Hex2Cer 16:1;O2/24:1

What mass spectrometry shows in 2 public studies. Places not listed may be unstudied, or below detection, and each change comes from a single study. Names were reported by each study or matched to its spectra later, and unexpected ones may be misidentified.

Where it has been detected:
blood plasma (Homo sapiens)  1 study
HT-1080 cells (Homo sapiens)  1 study

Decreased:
caPI3K transgene (homozygous) vs non-transgenic, females, in ventricles of approximately 20-week-old female FVB/N mice: 2.1-fold (n=12)